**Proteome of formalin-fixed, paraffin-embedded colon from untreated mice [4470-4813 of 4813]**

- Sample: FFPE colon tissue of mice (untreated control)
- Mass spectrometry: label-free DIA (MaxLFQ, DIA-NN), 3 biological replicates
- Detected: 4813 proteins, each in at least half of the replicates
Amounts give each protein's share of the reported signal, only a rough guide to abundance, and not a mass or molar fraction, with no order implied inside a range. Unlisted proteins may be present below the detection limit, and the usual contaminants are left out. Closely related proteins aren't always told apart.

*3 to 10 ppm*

| gene | protein |
| --- | --- |
| Abca9 | ATP-binding cassette sub-family A member 9 |
| Abcc9 | ATP-binding cassette sub-family C member 9 |
| Abhd5 | 1-acylglycerol-3-phosphate O-acyltransferase ABHD5 |
| Acp3 | Prostatic acid phosphatase |
| Aldh3b1 | Aldehyde dehydrogenase family 3 member B1 |
| Alkbh6 | Probable RNA/DNA demethylase ALKBH6 |
| Amph | Amphiphysin |
| Anapc5 | Anaphase-promoting complex subunit 5 |
| Ankrd44 | Serine/threonine-protein phosphatase 6 regulatory ankyrin repeat subunit B |
| Anks1a | Ankyrin repeat and SAM domain-containing protein 1A |
| Aplp2 | Amyloid beta precursor like protein 2 |
| Apobec1 | C->U-editing enzyme APOBEC-1 |
| Arhgap10 | Rho GTPase-activating protein 10 |
| Arhgap21 | Rho GTPase-activating protein 21 |
| Arhgap26 | Rho GTPase-activating protein 26 |
| Arhgap5 | Rho GTPase-activating protein 5 |
| Arhgef40 | Rho guanine nucleotide exchange factor 40 |
| Arid2 | AT-rich interactive domain-containing protein 2 |
| Ascc2 | Activating signal cointegrator 1 complex subunit 2 |
| B3galt6 | Beta-1,3-galactosyltransferase 6 |
| B4galt1 | Beta-1,4-galactosyltransferase 1 |
| Bcar1 | Breast cancer anti-estrogen resistance protein 1 |
| Bcar3 | Breast cancer anti-estrogen resistance protein 3 homolog |
| Bdh2 | Dehydrogenase/reductase SDR family member 6 |
| Bmp2k | BMP-2-inducible protein kinase |
| C9 | Complement component C9 |
| Casc3 | Protein CASC3 |
| Caskin2 | Caskin-2 |
| Ccdc50 | Coiled-coil domain-containing protein 50 |
| Cd14 | Monocyte differentiation antigen CD14 |
| Cd93 | Complement component C1q receptor |
| Cdk8 | Cyclin-dependent kinase 8 |
| Chd2 | Chromodomain-helicase-DNA-binding protein 2 |
| Chd8 | Chromodomain-helicase-DNA-binding protein 8 |
| Ciao3 | Cytosolic iron-sulfur assembly component 3 |
| Cnnm3 | Metal transporter CNNM3 |
| Cnot10 | CCR4-NOT transcription complex subunit 10 |
| Commd8 | COMM domain-containing protein 8 |
| Coq10a | Coenzyme Q10A |
| Crabp1 | Cellular retinoic acid-binding protein 1 |
| Ctc1 | CST complex subunit CTC1 |
| Cyp27a1 | Sterol 26-hydroxylase, mitochondrial |
| Cyp4f13 | Cytochrome P450 CYP4F13 |
| Dcaf1 | DDB1- and CUL4-associated factor 1 |
| Dck | Deoxycytidine kinase |
| Dhrs13 | Dehydrogenase/reductase SDR family member 13 |
| Dhx16 | DEAH (Asp-Glu-Ala-His) box polypeptide 16 |
| Dimt1 | Dimethyladenosine transferase |
| Dkk3 | Dickkopf-related protein 3 |
| Dnajb12 | DnaJ homolog subfamily B member 12 |
| Dock11 | Dedicator of cytokinesis protein 11 |
| Dock9 | Dedicator of cytokinesis protein 9 |
| Dohh | Deoxyhypusine hydroxylase |
| Dph5 | Diphthine methyl ester synthase |
| Dyrk1a | Dual specificity tyrosine-phosphorylation-regulated kinase 1A |
| Echdc3 | Enoyl-CoA hydratase domain-containing protein 3, mitochondrial |
| Edem3 | ER degradation-enhancing alpha-mannosidase-like protein 3 |
| Eed | Polycomb protein EED |
| Eif4enif1 | Eukaryotic translation initiation factor 4E transporter |
| Elf3 | ETS-related transcription factor Elf-3 |
| Erlec1 | Endoplasmic reticulum lectin 1 |
| Exoc6b | Exocyst complex component 6B |
| Exosc8 | Exosome complex component RRP43 |
| Faah | Fatty-acid amide hydrolase 1 |
| Fads1 | Acyl-CoA (8-3)-desaturase |
| Fat1 | FAT atypical cadherin 1 |
| Fbxl8 | F-box/LRR-repeat protein 8 |
| Fbxo3 | F-box only protein 3 |
| Fer1l6 | Fer-1-like 6 (C. elegans) |
| Fmnl3 | Formin-like protein 3 |
| Fmo4 | Dimethylaniline monooxygenase [N-oxide-forming] 4 |
| Frg1 | Protein FRG1 |
| Fyb1 | FYN-binding protein 1 |
| Gas6 | Growth arrest-specific protein 6 |
| Gcat | 2-amino-3-ketobutyrate coenzyme A ligase, mitochondrial |
| Gfpt2 | Glutamine--fructose-6-phosphate aminotransferase [isomerizing] 2 |
| Gpatch1 | G patch domain-containing protein 1 |
| Gpc1 | Glypican-1 |
| Gpld1 | Phosphatidylinositol-glycan-specific phospholipase D |
| Gstm6 | Glutathione S-transferase Mu 6 |
| Gtf2e2 | General transcription factor IIE subunit 2 |
| Gtf3c5 | General transcription factor 3C polypeptide 5 |
| Hectd4 | HECT domain E3 ubiquitin protein ligase 4 |
| Helb | DNA helicase B |
| Herc1 | HECT and RLD domain-containing E3 ubiquitin protein ligase family member 1 |
| Homer3 | Homer protein homolog 3 |
| Htra1 | Serine protease HTRA1 |
| Iba57 | Iron-sulfur cluster assembly factor IBA57, mitochondrial |
| Idua | Alpha-L-iduronidase |
| Ift25 | Intraflagellar transport protein 25 homolog |
| Igkv12-46 | Immunoglobulin kappa variable 12-46 |
| Imp3 | U3 small nucleolar ribonucleoprotein protein IMP3 |
| Imp4 | U3 small nucleolar ribonucleoprotein protein IMP4 |
| Impdh1 | Inosine-5'-monophosphate dehydrogenase 1 |
| Ints9 | Integrator complex subunit 9 |
| Irf2bp1 | Interferon regulatory factor 2-binding protein 1 |
| Iscu | Iron-sulfur cluster assembly enzyme ISCU |
| Isoc2a | Isochorismatase domain-containing protein 2A |
| Itpr2 | Inositol 1,4,5-trisphosphate-gated calcium channel ITPR2 |
| Kcnq1 | Potassium voltage-gated channel subfamily KQT member 1 |
| Kdm2a | Lysine-specific demethylase 2A |
| Kidins220 | Kinase D-interacting substrate 220 |
| Kif4 | Chromosome-associated kinesin KIF4 |
| Leng9 | Leukocyte receptor cluster member 9 |
| Lgmn | Legumain |
| Lipa | Lysosomal acid lipase/cholesteryl ester hydrolase |
| Lonp2 | Lon protease homolog 2, peroxisomal |
| Lpin3 | Phosphatidate phosphatase LPIN3 |
| Lrch3 | DISP complex protein LRCH3 |
| Lrrc1 | Leucine-rich repeat-containing protein 1 |
| Lrrc75a | Leucine-rich repeat-containing protein 75A |
| Mab21l4 | Protein mab-21-like 4 |
| Mad2l1bp | MAD2L1-binding protein |
| Maged1 | Melanoma-associated antigen D1 |
| Maip1 | m-AAA protease-interacting protein 1, mitochondrial |
| Map3k5 | Mitogen-activated protein kinase kinase kinase 5 |
| Map3k7 | Mitogen-activated protein kinase kinase kinase 7 |
| Map4k5 | Mitogen-activated protein kinase kinase kinase kinase 5 |
| Map7d1 | MAP7 domain-containing protein 1 |
| Mau2 | MAU2 chromatid cohesion factor homolog |
| Mblac1 | Metallo-beta-lactamase domain-containing protein 1 |
| Mcm3ap | Germinal-center associated nuclear protein |
| Mdc1 | Mediator of DNA damage checkpoint protein 1 |
| Med17 | Mediator of RNA polymerase II transcription subunit 17 |
| Mettl1 | tRNA (guanine-N(7)-)-methyltransferase |
| Mgat1 | Alpha-1,3-mannosyl-glycoprotein 2-beta-N-acetylglucosaminyltransferase |
| Micall1 | MICAL-like protein 1 |
| Mios | GATOR2 complex protein MIOS |
| Mrpl30 | Large ribosomal subunit protein uL30m |
| Mta1 | Metastasis-associated protein MTA1 |
| Mtmr12 | Myotubularin-related protein 12 |
| Mtmr6 | Phosphatidylinositol-3,5-bisphosphate 3-phosphatase MTMR6 |
| Mtr | Methionine synthase |
| Mtrf1l | Peptide chain release factor 1-like, mitochondrial |
| Mtus1 | Microtubule-associated tumor suppressor 1 homolog |
| Mycbp2 | E3 ubiquitin-protein ligase MYCBP2 |
| Myo19 | Unconventional myosin-XIX |
| Naaa | N-acylethanolamine-hydrolyzing acid amidase |
| Nadsyn1 | Glutamine-dependent NAD(+) synthetase |
| Naip2 | Baculoviral IAP repeat-containing protein 1b |
| Nanp | N-acylneuraminate-9-phosphatase |
| Nat8f4 | MCG128680, isoform CRA_a |
| Nbn | Nibrin |
| Nckipsd | NCK-interacting protein with SH3 domain |
| Ndufaf5 | Arginine-hydroxylase NDUFAF5, mitochondrial |
| Ndufs5 | NADH dehydrogenase [ubiquinone] iron-sulfur protein 5 |
| Nectin1 | Nectin-1 |
| Nek3 | Serine/threonine-protein kinase Nek3 |
| Nmt2 | Glycylpeptide N-tetradecanoyltransferase 2 |
| Nol11 | Nucleolar protein 11 |
| Nop14 | Nucleolar protein 14 |
| Nop9 | Nucleolar protein 9 |
| Ntmt1 | N-terminal Xaa-Pro-Lys N-methyltransferase 1 |
| Nudt14 | Uridine diphosphate glucose pyrophosphatase NUDT14 |
| Nudt7 | Peroxisomal coenzyme A diphosphatase NUDT7 |
| Nup188 | Nucleoporin NUP188 |
| Nup37 | Nucleoporin Nup37 |
| P4ha1 | Prolyl 4-hydroxylase subunit alpha-1 |
| Pacs2 | Phosphofurin acidic cluster sorting protein 2 |
| Pald1 | Paladin |
| Pan2 | PAN2-PAN3 deadenylation complex catalytic subunit Pan2 |
| Pdlim2 | PDZ and LIM domain protein 2 |
| Pdpk1 | 3-phosphoinositide-dependent protein kinase 1 |
| Pex14 | Peroxisomal membrane protein PEX14 |
| Phka1 | Phosphorylase b kinase regulatory subunit alpha, skeletal muscle isoform |
| Phldb2 | Pleckstrin homology-like domain family B member 2 |
| Phlpp2 | PH domain leucine-rich repeat-containing protein phosphatase 2 |
| Pi4kb | Phosphatidylinositol 4-kinase beta |
| Pip4k2b | Phosphatidylinositol 5-phosphate 4-kinase type-2 beta |
| Pisd | Phosphatidylserine decarboxylase proenzyme, mitochondrial |
| Plekhf1 | Pleckstrin homology domain-containing family F member 1 |
| Pnpla2 | Patatin-like phospholipase domain-containing protein 2 |
| Pofut1 | GDP-fucose protein O-fucosyltransferase 1 |
| Pogz | Pogo transposable element with ZNF domain |
| Pold2 | DNA polymerase delta subunit 2 |
| Pold3 | DNA polymerase delta subunit 3 |
| Ppfibp2 | Liprin-beta-2 |
| Prkaa2 | 5'-AMP-activated protein kinase catalytic subunit alpha-2 |
| Prkab1 | 5'-AMP-activated protein kinase subunit beta-1 |
| Prodh | Proline dehydrogenase 1, mitochondrial |
| Psmd10 | 26S proteasome non-ATPase regulatory subunit 10 |
| Ptprg | Receptor-type tyrosine-protein phosphatase gamma |
| Rab12 | Ras-related protein Rab-12 |
| Rcor1 | REST corepressor 1 |
| Rdh13 | Retinol dehydrogenase 13 |
| Rftn1 | Raftlin |
| Rgl2 | Ral guanine nucleotide dissociation stimulator-like 2 |
| Rgs3 | Regulator of G-protein signaling 3 |
| Riox1 | Ribosomal oxygenase 1 |
| Ripk3 | Receptor-interacting serine/threonine-protein kinase 3 |
| Ripor1 | Rho family-interacting cell polarization regulator 1 |
| Rnaset2a/Rnaset2b | Ribonuclease T2-A |
| Rpl22l1 | Ribosomal protein eL22-like 1 |
| Rpp30 | Ribonuclease P protein subunit p30 |
| Rprd2 | Regulation of nuclear pre-mRNA domain-containing protein 2 |
| Rreb1 | Ras-responsive element-binding protein 1 |
| Rsrc1 | Serine/Arginine-related protein 53 |
| Rxra | Retinoic acid receptor RXR-alpha |
| Septin10 | Septin-10 |
| Serpinb6b | NK13 |
| Sf3b4 | Splicing factor 3B subunit 4 |
| Sgsh | Heparan N-sulfatase |
| Sh3kbp1 | SH3 domain-containing kinase-binding protein 1 |
| Shank3 | SH3 and multiple ankyrin repeat domains protein 3 |
| Slc27a1 | Long-chain fatty acid transport protein 1 |
| Slc38a10 | Solute carrier family 38 member 10 |
| Slc39a7 | Zinc transporter SLC39A7 |
| Slc9a1 | Sodium/hydrogen exchanger 1 |
| Spag7 | Sperm-associated antigen 7 |
| Spart | Spartin |
| Spg21 | Maspardin |
| Srbd1 | S1 RNA-binding domain-containing protein 1 |
| Srcap | Snf2-related CREBBP activator protein |
| Srsf11 | Serine/arginine-rich-splicing factor 11 |
| St6gal1 | Beta-galactoside alpha-2,6-sialyltransferase 1 |
| Tab2 | TGF-beta-activated kinase 1 and MAP3K7-binding protein 2 |
| Tamm41 | Phosphatidate cytidylyltransferase, mitochondrial |
| Tapt1 | Transmembrane anterior posterior transformation protein 1 |
| Tbc1d2b | TBC1 domain family member 2B |
| Tbc1d5 | TBC1 domain family member 5 |
| Tdrd7 | Tudor domain-containing protein 7 |
| Tesk2 | Dual specificity testis-specific protein kinase 2 |
| Tigar | Fructose-2,6-bisphosphatase TIGAR |
| Timm10b | Mitochondrial import inner membrane translocase subunit Tim10 B |
| Tmc4 | Voltage-gated chloride channel TMC4 |
| Tmem263 | Transmembrane protein 263 |
| Tnpo2 | Transportin-2 |
| Trappc6a | Trafficking protein particle complex subunit 6A |
| Trmt10c | tRNA methyltransferase 10 homolog C |
| Trrap | Transformation/transcription domain-associated protein |
| Tstd3 | Thiosulfate sulfurtransferase/rhodanese-like domain-containing protein 3 |
| Ube2h | Ubiquitin-conjugating enzyme E2 H |
| Ube4b | Ubiquitin conjugation factor E4 B |
| Ubp1 | Upstream-binding protein 1 |
| Upf2 | Regulator of nonsense transcripts 2 |
| Upf3b | UPF3 regulator of nonsense transcripts homolog B (yeast) |
| Utp14a | U3 small nucleolar RNA-associated protein 14 homolog A |
| Utp15 | U3 small nucleolar RNA-associated protein 15 homolog |
| Utp20 | Small subunit processome component 20 homolog |
| Wdr4 | tRNA (guanine-N(7)-)-methyltransferase non-catalytic subunit WDR4 |
| Wdr55 | WD repeat-containing protein 55 |
| Whr1 | Winged helix repair factor 1 |
| Xirp1 | Xin actin-binding repeat-containing protein 1 |
| Xpnpep3 | Xaa-Pro aminopeptidase 3 |
| Xpot | Exportin-T |
| Ythdc2 | 3'-5' RNA helicase YTHDC2 |
| Zmynd8 | Zinc finger, MYND-type-containing 8 |
| Zw10 | Centromere/kinetochore protein zw10 homolog |

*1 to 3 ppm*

| gene | protein name |
| --- | --- |
| Abitram | Protein Abitram |
| Adck5 | Uncharacterized aarF domain-containing protein kinase 5 |
| Agpat5 | 1-acyl-sn-glycerol-3-phosphate acyltransferase epsilon |
| Apbb1ip | Amyloid beta A4 precursor protein-binding family B member 1-interacting protein |
| Arhgap32 | Rho GTPase-activating protein 32 |
| Ascc1 | Activating signal cointegrator 1 complex subunit 1 |
| Atg5 | Autophagy protein 5 |
| Brd1 | Bromodomain-containing protein 1 |
| C1galt1c1 | C1GALT1-specific chaperone 1 |
| Capn3 | Calpain-3 |
| Chuk | Inhibitor of nuclear factor kappa-B kinase subunit alpha |
| Clca3b | Chloride channel accessory 3B |
| Clptm1l | Lipid scramblase CLPTM1L |
| Cntn1 | Contactin-1 |
| Creg1 | Protein CREG1 |
| Ctsl | Procathepsin L |
| Cyth4 | Cytohesin-4 |
| Ddx56 | Probable ATP-dependent RNA helicase DDX56 |
| Dgka | Diacylglycerol kinase alpha |
| Dhrsx | Polyprenol dehydrogenase |
| Dhx38 | DEAH (Asp-Glu-Ala-His) box polypeptide 38 |
| Dicer1 | Endoribonuclease Dicer |
| Dock5 | Dedicator of cytokinesis protein 5 |
| Ears2 | Nondiscriminating glutamyl-tRNA synthetase EARS2, mitochondrial |
| Enpp5 | Ectonucleotide pyrophosphatase/phosphodiesterase family member 5 |
| Entpd7 | Ectonucleoside triphosphate diphosphohydrolase 7 |
| Fbxo7 | F-box only protein 7 |
| Focad | Focadhesin |
| Gch1 | GTP cyclohydrolase 1 |
| Gdpgp1 | GDP-D-glucose phosphorylase 1 |
| Gpam | Glycerol-3-phosphate acyltransferase 1, mitochondrial |
| Gpr39 | G-protein coupled receptor 39 |
| Gstm7 | Glutathione S-transferase Mu 7 |
| Gtf3c3 | General transcription factor IIIC, polypeptide 3 |
| Gxylt1 | Glucoside xylosyltransferase 1 |
| Hat1 | Histone acetyltransferase type B catalytic subunit |
| Lgals8 | Galectin-8 |
| Lhpp | Phospholysine phosphohistidine inorganic pyrophosphate phosphatase |
| Lpgat1 | Acyl-CoA:lysophosphatidylglycerol acyltransferase 1 |
| Lrch4 | Leucine-rich repeat and calponin homology domain-containing protein 4 |
| Med12 | Mediator of RNA polymerase II transcription subunit 12 |
| Med23 | Mediator of RNA polymerase II transcription subunit 23 |
| Mef2d | Myocyte-specific enhancer factor 2D |
| Mocs3 | Adenylyltransferase and sulfurtransferase MOCS3 |
| Mphosph10 | U3 small nucleolar ribonucleoprotein protein MPP10 |
| Mroh1 | Maestro heat-like repeat-containing protein family member 1 |
| Mtif2 | Translation initiation factor IF-2, mitochondrial |
| Naa40 | N-alpha-acetyltransferase 40 |
| Ndufaf4 | NADH dehydrogenase [ubiquinone] 1 alpha subcomplex assembly factor 4 |
| Nelfcd | Negative elongation factor D |
| Pan3 | PAN2-PAN3 deadenylation complex subunit Pan3 |
| Pde1b | Dual specificity calcium/calmodulin-dependent 3',5'-cyclic nucleotide phosphodiesterase 1B |
| Pih1d1 | PIH1 domain-containing protein 1 |
| Pou2f1 | POU domain, class 2, transcription factor 1 |
| Prim1 | DNA primase small subunit |
| Prkci | Protein kinase C iota type |
| Psmg3 | Proteasome assembly chaperone 3 |
| Pum2 | Pumilio homolog 2 |
| Pwp2 | Periodic tryptophan protein 2 homolog |
| Rab22a | Ras-related protein Rab-22A |
| Ralgapa1 | Ral GTPase-activating protein subunit alpha-1 |
| Rbm15b | Putative RNA-binding protein 15B |
| Rbm34 | RNA-binding protein 34 |
| Rmnd1 | Required for meiotic nuclear division protein 1 homolog |
| Rngtt | mRNA-capping enzyme |
| Rpf2 | Ribosome production factor 2 homolog |
| Sarg | Specifically androgen-regulated gene protein |
| Sdcbp | Syntenin-1 |
| Selenop | Selenoprotein P |
| Serping1 | Plasma protease C1 inhibitor |
| Sipa1l1 | Signal-induced proliferation-associated 1-like protein 1 |
| Slc35e1 | Solute carrier family 35 member E1 |
| Slco2a1 | Solute carrier organic anion transporter family member 2A1 |
| Snx7 | Sorting nexin-7 |
| Sorcs2 | VPS10 domain-containing receptor SorCS2 |
| Spen | Msx2-interacting protein |
| Spn | Leukosialin |
| Stk3 | Serine/threonine-protein kinase 3 |
| Svep1 | Sushi, von Willebrand factor type A, EGF and pentraxin domain-containing protein 1 |
| Syf2 | Pre-mRNA-splicing factor SYF2 |
| Taf6 | Transcription initiation factor TFIID subunit 6 |
| Taf9 | Transcription initiation factor TFIID subunit 9 |
| Tanc1 | Protein TANC1 |
| Tex10 | Testis-expressed protein 10 |
| Them6 | Protein THEM6 |
| Tifa | TRAF-interacting protein with FHA domain-containing protein A |
| Tmem63b | Mechanosensitive cation channel TMEM63B |
| Tnk1 | Non-receptor tyrosine-protein kinase TNK1 |
| Trim26 | Tripartite motif-containing protein 26 |
| Trim36 | E3 ubiquitin-protein ligase Trim36 |
| Trio | Triple functional domain protein |
| Tsc1 | Hamartin |
| Txnl4a | Thioredoxin-like protein 4A |
| Zdhhc3 | Palmitoyltransferase ZDHHC3 |
| Zfyve1 | Zinc finger FYVE domain-containing protein 1 |

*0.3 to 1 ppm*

| symbol | protein |
| --- | --- |
| Gpc6 | Glypican-6 |